Protein abundance in whole liver of mice fed a high-fat/high-cholesterol diet (1 to 439 of 1759)

Livers were taken from mice fed a high-fat/high-cholesterol diet. The mice were either wild type or lacked lysosomal acid lipase (LAL) in hepatocytes; LAL is the only known enzyme that breaks down cholesteryl esters and triacylglycerols inside lysosomes. Some mice also received clodronate liposomes, which kill liver-resident macrophages (Kupffer cells), while the others received PBS liposomes. Whole liver tissue was lysed and its proteins were measured, and this page pools all four groups.

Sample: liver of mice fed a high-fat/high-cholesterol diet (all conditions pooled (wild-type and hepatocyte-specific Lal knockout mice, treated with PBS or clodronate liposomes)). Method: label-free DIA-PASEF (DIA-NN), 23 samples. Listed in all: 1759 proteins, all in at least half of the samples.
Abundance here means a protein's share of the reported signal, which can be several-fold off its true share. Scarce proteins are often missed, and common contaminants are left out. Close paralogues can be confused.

Rank	Gene	Abundance (%)	Seen in
1	Hbb-b1	3.6	23/23
2	Hba	2.6	23/23
3	Fabp1	1.7	23/23
4	Cps1	1.5	23/23
5	H2az1/H2az2	1.4	23/23
6	Actb	1.3	23/23
7	Gstm1	1.1	23/23
8	Eef1a1	1.1	23/23
9	Ass1	1.1	23/23
10	Alb	0.9	23/23
11	Adh1	0.85	23/23
12	Rgn	0.85	23/23
13	Sod1	0.83	23/23
14	Gapdh	0.83	23/23
15	Gsta4	0.8	23/23
16	H2bc7/H2bc14/H2bc3/…	0.76	23/23
17	Aldob	0.75	23/23
18	Mgst1	0.71	23/23
19	Rida	0.69	23/23
20	Acaa2	0.68	23/23
21	Ahcy	0.67	23/23
22	Hmgcs2	0.65	23/23
23	Prdx1	0.63	23/23
24	Atp5f1a	0.58	23/23
25	Aldh2	0.56	23/23
26	Rps27a	0.54	23/23
27	Sord	0.54	23/23
28	Ca3	0.5	23/23
29	Prdx4	0.49	23/23
30	Bhmt	0.49	23/23
31	Gsta3	0.47	23/23
32	Atp5f1b	0.47	23/23
33	Ldha	0.47	23/23
34	Arg1	0.45	23/23
35	H1-2	0.45	23/23
36	Scp2	0.43	23/23
37	Inmt	0.4	23/23
38	Otc	0.39	23/23
39	Hsp90b1	0.39	23/23
40	Mat1a	0.38	23/23
41	Cyb5a	0.38	23/23
42	P4hb	0.38	23/23
43	Hpd	0.37	23/23
44	Dbi	0.37	23/23
45	Txn	0.36	23/23
46	Hspa5	0.36	23/23
47	Acat1	0.35	23/23
48	Glud1	0.34	23/23
49	Gstp1	0.33	23/23
50	Mdh1	0.32	23/23
51	Sod2	0.31	23/23
52	Glo1	0.31	23/23
53	Prdx6	0.3	23/23
54	Krt18	0.3	23/23
55	Actg2	0.29	23/23
56	H3-5/H3c1/H3c2/…	0.29	23/23
57	Ppia	0.29	23/23
58	Hmgb1	0.29	23/23
59	Slc25a4	0.29	23/23
60	Eno1	0.29	23/23
61	Akr1c6	0.28	23/23
62	Glul	0.28	23/23
63	Asl	0.27	23/23
64	Krt8	0.27	23/23
65	Cat	0.27	23/23
66	Ftl1	0.27	23/23
67	Gnmt	0.26	23/23
68	Fah	0.26	23/23
69	Hibadh	0.26	23/23
70	Adk	0.25	23/23
71	Hsp90ab1	0.25	23/23
72	Hspe1	0.24	23/23
73	Uox	0.24	23/23
74	Aldh1a1	0.24	23/23
75	H4c1	0.23	23/23
76	Etfb	0.23	23/23
77	Gstz1	0.23	23/23
78	Apoa1	0.23	23/23
79	Ugt1a1	0.23	23/23
80	Mtco2	0.22	23/23
81	Hspd1	0.22	23/23
82	Got2	0.22	23/23
83	Esd	0.22	23/23
84	Fbp1	0.21	23/23
85	Ddt	0.21	23/23
86	Anxa5	0.21	23/23
87	Tpi1	0.2	23/23
88	Ces3a	0.2	23/23
89	Hadh	0.2	23/23
90	H1-4	0.2	23/23
91	Psap	0.19	23/23
92	Aldh6a1	0.19	23/23
93	Calr	0.19	23/23
94	Ces1d	0.19	23/23
95	Pdia3	0.19	23/23
96	Idh1	0.19	23/23
97	Hspa8	0.18	23/23
98	Prdx5	0.18	23/23
99	Etfa	0.17	23/23
100	Nme1	0.17	23/23
101	Pygl	0.17	23/23
102	Calm1/Calm2/Calm3	0.17	23/23
103	Hadhb	0.17	23/23
104	Ndrg2	0.17	23/23
105	Got1	0.16	23/23
106	Abcd3	0.16	23/23
107	Slc25a5	0.16	23/23
108	Aldh1l1	0.16	23/23
109	Selenbp1	0.16	23/23
110	Hnrnpa2b1	0.16	23/23
111	Cfl1	0.16	23/23
112	Mdh2	0.16	23/23
113	Atp5f1d	0.16	23/23
114	Cyp2c54	0.16	23/23
115	Atp5pd	0.15	23/23
116	Gstt1	0.15	23/23
117	Pah	0.15	23/23
118	Aldh1a7	0.15	23/23
119	Pgk1	0.15	23/23
120	Cox5a	0.15	23/23
121	Gpx1	0.15	23/23
122	Cox5b	0.15	23/23
123	Slc25a3	0.14	23/23
124	Akr1a1	0.14	23/23
125	Serpina1b	0.14	23/23
126	Aldh4a1	0.14	23/23
127	Vim	0.14	23/23
128	Trap1	0.14	23/23
129	Crip2	0.14	23/23
130	Adh5	0.14	23/23
131	Sardh	0.14	23/23
132	Mif	0.14	23/23
133	Uqcrc1	0.14	23/23
134	Tst	0.14	23/23
135	Decr1	0.13	23/23
136	Atp5me	0.13	23/23
137	Rplp2	0.13	23/23
138	Pc	0.13	23/23
139	Acaa1a	0.13	23/23
140	Ugt2b17	0.12	23/23
141	Haao	0.12	23/23
142	Eef2	0.12	23/23
143	Apoa2	0.12	23/23
144	Aldh3a2	0.12	23/23
145	Cyp2e1	0.12	23/23
146	Hint1	0.12	23/23
147	Acox1	0.12	23/23
148	Cox4i1	0.12	23/23
149	Cct3	0.12	23/23
150	Acaa1b	0.12	23/23
151	Rpsa	0.12	23/23
152	Atp5pb	0.11	23/23
153	Pcbd1	0.11	23/23
154	Apoe	0.11	23/23
155	Ephx2	0.11	23/23
156	Echs1	0.11	23/23
157	Rps12	0.11	23/23
158	Ces1	0.11	23/23
159	Bdh1	0.11	23/23
160	Hsd17b4	0.11	23/23
161	Sec14l2	0.11	23/23
162	Acadm	0.11	23/23
163	Ppib	0.11	23/23
164	Aldh7a1	0.11	23/23
165	Arf5	0.11	23/23
166	Tf	0.11	23/23
167	Gpd1	0.11	23/23
168	Hspa9	0.11	23/23
169	Tubb6	0.11	23/23
170	Acadl	0.11	23/23
171	Tuba4a	0.11	23/23
172	Myl6	0.11	23/23
173	Nipsnap1	0.11	23/23
174	Sub1	0.11	19/23
175	Prdx3	0.11	23/23
176	Cct4	0.11	23/23
177	Pgrmc1	0.1	23/23
178	Aldh8a1	0.1	23/23
179	Mtarc2	0.1	23/23
180	Hnrnpu	0.1	23/23
181	Agmat	0.1	23/23
182	Acsl1	0.1	23/23
183	Fh	0.1	23/23
184	Slc27a2	0.1	23/23
185	Ndufa4	0.1	23/23
186	Acat2	0.1	23/23
187	Ctsd	0.099	23/23
188	Rps2	0.099	23/23
189	Hgd	0.099	23/23
190	Atp5pf	0.097	23/23
191	Tmt1b	0.097	23/23
192	Nme2	0.097	23/23
193	Rdh7	0.097	23/23
194	Hsd11b1	0.096	23/23
195	Gpt	0.096	23/23
196	Cryz	0.096	23/23
197	Atp5f1c	0.096	23/23
198	Rps19	0.095	23/23
199	Ywhaz	0.095	23/23
200	Tubb5	0.094	23/23
201	Cs	0.092	23/23
202	Cycs	0.092	23/23
203	Rps25	0.091	23/23
204	Cpt1a	0.091	23/23
205	Hibch	0.091	23/23
206	Cox6c	0.09	23/23
207	Hadha	0.089	23/23
208	Grhpr	0.089	23/23
209	Idh2	0.089	23/23
210	Sds	0.088	23/23
211	Dhdh	0.088	23/23
212	Hnrnpa3	0.088	23/23
213	Etfdh	0.087	23/23
214	Tnnc2	0.086	19/23
215	Tagln2	0.086	23/23
216	Atp5po	0.086	23/23
217	Rps11	0.085	23/23
218	Park7	0.085	23/23
219	Sec61b	0.085	23/23
220	Cyb5r3	0.085	23/23
221	Acsm1	0.084	23/23
222	Stard10	0.084	23/23
223	Cox7a2	0.083	23/23
224	Rpl31	0.083	23/23
225	Rpl13	0.083	23/23
226	Rpl23a	0.083	23/23
227	Ivd	0.082	23/23
228	Mup2	0.082	22/23
229	Rpl12	0.082	23/23
230	Oat	0.082	23/23
231	Tuba1c	0.081	23/23
232	Tkfc	0.081	23/23
233	Mthfd1	0.081	23/23
234	Pbld2	0.081	23/23
235	Acads	0.08	23/23
236	Suclg2	0.08	23/23
237	Hsp90aa1	0.079	23/23
238	Prdx2	0.079	23/23
239	Aass	0.079	23/23
240	Uroc1	0.079	23/23
241	Ftcd	0.079	23/23
242	Acadvl	0.079	23/23
243	Aldh9a1	0.079	23/23
244	Tubb4b	0.079	23/23
245	Rpl3	0.078	23/23
246	Qdpr	0.077	23/23
247	Ak3	0.077	23/23
248	Rpl10a	0.077	23/23
249	Ak2	0.077	23/23
250	Sult1a1	0.076	23/23
251	Dstn	0.076	23/23
252	Pdia4	0.075	23/23
253	Dpys	0.075	23/23
254	Hoga1	0.075	23/23
255	Eef1g	0.075	23/23
256	Nqo2	0.075	23/23
257	Eci1	0.075	23/23
258	Pgam1	0.074	23/23
259	Ugp2	0.074	23/23
260	Maob	0.073	23/23
261	Pfn1	0.073	23/23
262	Fth1	0.073	23/23
263	Rps4x	0.072	23/23
264	Ywhae	0.072	23/23
265	Rps14	0.072	23/23
266	Fmo5	0.071	23/23
267	Sdha	0.071	23/23
268	Hnrnpf	0.071	23/23
269	Ephx1	0.07	23/23
270	Gulo	0.07	23/23
271	Rpl27	0.07	23/23
272	Tkt	0.07	23/23
273	Rpl27a	0.07	23/23
274	Canx	0.07	23/23
275	Rps21	0.069	23/23
276	Cbr1	0.069	23/23
277	Rpl19	0.069	23/23
278	Acot13	0.069	23/23
279	Ewsr1	0.069	23/23
280	Uqcrfs1	0.069	23/23
281	Pebp1	0.068	23/23
282	Cisd1	0.068	23/23
283	Rps18	0.068	23/23
284	Sult1d1	0.068	23/23
285	Ehhadh	0.068	23/23
286	Eef1d	0.067	23/23
287	Nit1	0.067	23/23
288	Rps17	0.067	23/23
289	Cyp2d26	0.067	23/23
290	Phb1	0.066	23/23
291	Cndp2	0.066	23/23
292	Sdhb	0.066	23/23
293	Pgm1	0.066	23/23
294	Lap3	0.066	23/23
295	Agxt	0.066	23/23
296	Aco2	0.066	23/23
297	Comt	0.065	23/23
298	Pnpo	0.065	23/23
299	Msra	0.065	23/23
300	Aars1	0.064	23/23
301	Rps3	0.064	23/23
302	Rps6	0.064	23/23
303	Vcp	0.064	23/23
304	Abhd14b	0.063	23/23
305	Aldoa	0.063	23/23
306	Ywhag	0.063	23/23
307	Suclg1	0.063	23/23
308	Lmna	0.063	23/23
309	Reep6	0.063	23/23
310	Fmo1	0.063	23/23
311	Fkbp2	0.062	23/23
312	Pdia6	0.062	23/23
313	Rps20	0.061	23/23
314	Serpina3k	0.061	23/23
315	Dlat	0.061	23/23
316	Aldh1b1	0.061	23/23
317	Ebp	0.06	23/23
318	Cstb	0.06	23/23
319	Tpm1	0.06	23/23
320	Urah	0.06	23/23
321	Blvrb	0.06	23/23
322	Atox1	0.06	23/23
323	Cth	0.06	23/23
324	Hnrnpk	0.06	23/23
325	Aspdh	0.06	23/23
326	Rps3a	0.06	23/23
327	Rpl22	0.06	23/23
328	Ctsz	0.06	23/23
329	Ddah1	0.06	23/23
330	Pcbp1	0.059	23/23
331	Suox	0.059	23/23
332	Cyp3a11	0.058	23/23
333	Tufm	0.058	23/23
334	Spr	0.058	23/23
335	Pkm	0.058	23/23
336	Pdia5	0.057	23/23
337	Rpl6	0.057	23/23
338	Atp5mf	0.057	23/23
339	Ugdh	0.057	23/23
340	Ttc36	0.057	23/23
341	H1-0	0.057	23/23
342	Rpl26	0.057	23/23
343	Rpl7a	0.056	23/23
344	Aadac	0.056	23/23
345	Rpl23	0.056	23/23
346	Aco1	0.056	23/23
347	Phb2	0.056	23/23
348	Qprt	0.055	23/23
349	Uqcrc2	0.055	23/23
350	Rps28	0.055	23/23
351	Gstm3	0.055	23/23
352	Gm4952	0.055	23/23
353	Por	0.055	23/23
354	Aifm1	0.054	23/23
355	Galk1	0.054	23/23
356	Uqcrb	0.054	23/23
357	Sdf2l1	0.054	23/23
358	Ppa1	0.054	23/23
359	Rps23	0.054	23/23
360	Vcl	0.054	23/23
361	Gpi	0.053	23/23
362	Ca2	0.053	23/23
363	Fasn	0.053	23/23
364	Fabp5	0.053	23/23
365	Cyp27a1	0.053	23/23
366	Hmgcl	0.053	23/23
367	Pon1	0.053	23/23
368	Myl12b	0.053	23/23
369	Mpc2	0.053	23/23
370	Rplp0	0.052	23/23
371	Ptma	0.052	23/23
372	Rab1a	0.052	23/23
373	Hacl1	0.052	23/23
374	Slc25a13	0.052	23/23
375	Rpl8	0.052	23/23
376	Lrrc59	0.052	23/23
377	Fabp2	0.052	23/23
378	Ces3b	0.052	23/23
379	Ndufs1	0.052	23/23
380	Lamp2	0.052	23/23
381	Pklr	0.052	23/23
382	Lamp1	0.052	23/23
383	Anxa2	0.051	23/23
384	Slc27a5	0.051	23/23
385	Rhoa	0.051	23/23
386	Myh9	0.051	23/23
387	Anxa6	0.051	23/23
388	Arhgdia	0.051	23/23
389	Eif4a1	0.051	23/23
390	Tpm3	0.051	23/23
391	Lgals1	0.051	23/23
392	Cyp2a12	0.051	23/23
393	Hpx	0.05	23/23
394	Ctsb	0.05	23/23
395	Hdlbp	0.05	23/23
396	Actn4	0.05	23/23
397	Cyp2d10	0.05	23/23
398	Taldo1	0.05	23/23
399	Rpl11	0.05	23/23
400	Slc25a20	0.05	23/23
401	Psme1	0.05	23/23
402	Bphl	0.049	23/23
403	Rps10	0.049	23/23
404	Gc	0.049	23/23
405	Rab11b	0.049	23/23
406	Dmgdh	0.049	23/23
407	Hsd17b10	0.049	23/23
408	Slc25a1	0.049	23/23
409	Cox6b1	0.049	23/23
410	Anp32a	0.048	23/23
411	Rps9	0.048	23/23
412	Rpl5	0.048	23/23
413	Khk	0.048	23/23
414	Gsta2	0.048	23/23
415	Acsl5	0.048	23/23
416	Psma7	0.048	23/23
417	Mtarc1	0.048	23/23
418	Shmt1	0.048	23/23
419	Arf3/Arf1	0.048	23/23
420	Pbld1	0.048	23/23
421	Rps15a	0.047	23/23
422	Rpl18	0.047	23/23
423	Rps8	0.047	23/23
424	Fdx1	0.047	23/23
425	Psme2	0.047	23/23
426	Gsto1	0.046	23/23
427	Rdx	0.046	23/23
428	Sucla2	0.046	23/23
429	Rpl9	0.046	23/23
430	Rps13	0.046	23/23
431	Rrbp1	0.046	23/23
432	Q91V76	0.046	23/23
433	Ube2n	0.046	23/23
434	Gstk1	0.046	23/23
435	Cpt2	0.046	23/23
436	Tubb2a	0.046	23/23
437	Shmt2	0.046	23/23
438	Bckdhb	0.046	23/23
439	Hint2	0.045	23/23

The most abundant proteins are typical of hepatocytes: liver fatty acid-binding protein (Fabp1), the urea cycle enzymes Cps1, Ass1, Otc and Arg1, albumin, aldolase B and several glutathione S-transferases. Hemoglobin chains rank first because liver tissue holds a lot of blood. Because the page pools wild-type and LAL-deficient livers, with and without macrophage depletion, it shows an average across these conditions.